Polar metabolites in human Hodgkin lymphoma cell lines

In Hodgkin lymphoma the malignant Reed-Sternberg cells make up a small part of the tumour, so cell lines are a main way to study them directly. Hodgkin lymphoma lines from a large cell line collection were grown in DMEM or RPMI 1640 with fetal bovine serum. They were washed and extracted in cold 80% methanol, and polar metabolites were measured by targeted HILIC positive-mode mass spectrometry.

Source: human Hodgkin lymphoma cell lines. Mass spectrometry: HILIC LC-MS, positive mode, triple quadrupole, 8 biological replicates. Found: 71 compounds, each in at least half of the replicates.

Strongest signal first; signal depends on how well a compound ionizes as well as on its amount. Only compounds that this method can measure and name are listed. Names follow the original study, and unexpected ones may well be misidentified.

Proline; Isoleucine; Leucine; Glutamine; Choline; Betaine; Glutamic acid; CAR 2:0; Phenylalanine; Arginine; Creatine.
Histidine; Thiamine; Putrescine; Lysine; Valine; Gamma-butyrobetaine; Carnitine; Butyrylcarnitine or Isobutyrylcarnitine; Glycerophosphocholine; CAR 3:0; Asparagine.
Hydroxyproline; Ornithine; Pyroglutamic acid; Aspartic acid; Valerylcarnitine or Isovalerylcarnitine or 2-Methylbutyroylcarnitine; Creatinine; Taurine; 1-Methylnicotinamide; Tryptophan; Alanine; Methionine.
Threonine; Serine; Nicotinamide; Symmetric dimethylarginine or Asymmetric dimethylarginine; Tyrosine; GABA; Allantoin; Dimethylglycine; 2'-Deoxycytidine; Carnosine; Adenosine.
Citrulline; Methionine sulfoxide; beta-Alanine; N-Carbamoyl-beta-alanine; CAR 3:0;DC; NMMA; CAR 6:0; Thymidine; 2'-Deoxyadenosine; Glycine; CAR 16:0.
Xanthosine; Kynurenic acid; CAR 18:1; S-Adenosylhomocysteine; Serotonin; CAR 14:0; Hexose; CAR 18:0; Heptanoylcarnitine; Sarcosine; Acetylglycine.
CAR 12:0; Homocysteine; Anserine; 5-Hydroxyindoleacetic acid; CAR 20:4.

Proline, the branched-chain amino acids isoleucine and leucine, glutamine and choline give the largest signals. Creatine and histidine also rank in the top dozen. Response varies strongly between compounds in this assay, so the order is not the order of concentration.